== N-acylsphingosine amidohydrolase 1 (ASAH1) in Canis lupus ==

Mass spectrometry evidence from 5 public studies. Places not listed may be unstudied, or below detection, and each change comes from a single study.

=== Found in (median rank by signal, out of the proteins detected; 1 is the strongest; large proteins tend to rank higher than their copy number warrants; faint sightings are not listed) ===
  endothelial colony-forming cells — no. 86 of 7200 (1 study)
  mammary tumor — no. 490 of 2000 (1 study)
  MDCK cells (Canis lupus familiaris with Influenza A virus) — no. 410 of 1300 (1 study)
  SI-6 cells (Canis lupus familiaris with Influenza A virus) — no. 540 of 1300 (1 study)
  cerebrospinal fluid — no. 580 of 1000 (1 study)

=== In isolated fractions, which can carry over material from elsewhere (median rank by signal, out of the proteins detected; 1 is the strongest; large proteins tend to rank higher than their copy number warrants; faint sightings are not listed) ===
  distal colon, mucus — no. 620 of 3600 (1 study)
  cecum, mucus — no. 620 of 2700 (1 study)
  proximal colon, mucus — no. 740 of 3200 (1 study)
  ileum, mucus — no. 800 of 3100 (1 study)